## Protein changes in human A431/CCKBR cells after exposure to the alpha-emitting minigastrin analogue 225Ac-PP-F11N

225Ac-PP-F11N is a minigastrin peptide analogue that carries the alpha-particle emitter actinium-225 and binds the cholecystokinin B receptor (CCKBR). It is being developed for targeted alpha therapy of CCKBR-positive cancers. A431 epidermoid carcinoma cells engineered to express CCKBR were exposed to 10 kBq/mL for 2 h, then washed and kept in normal medium for another 2 h. They were compared with cells incubated in medium without the compound.

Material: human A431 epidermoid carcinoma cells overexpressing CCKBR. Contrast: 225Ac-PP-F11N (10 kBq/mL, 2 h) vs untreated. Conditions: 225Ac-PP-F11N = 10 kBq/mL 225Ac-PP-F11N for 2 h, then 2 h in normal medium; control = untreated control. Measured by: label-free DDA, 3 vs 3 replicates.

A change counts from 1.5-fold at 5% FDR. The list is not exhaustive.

Of 3435 proteins compared, 1 was higher and none lower in “225Ac-PP-F11N” than in “control”.

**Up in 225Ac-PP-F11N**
* FOSL1 – Fos-related antigen 1 [P15407]; 1.8×, 3/3 agree

FOSL1 (FRA-1), an AP-1 transcription factor that is rapidly induced by cellular stress and growth-factor signalling, rose. With only about 4 h between the start of exposure and harvest, few changes in total protein levels are expected. Controls did not receive the unlabelled peptide, and minigastrin is a CCKBR agonist, so receptor signalling rather than radiation alone could contribute to this induction.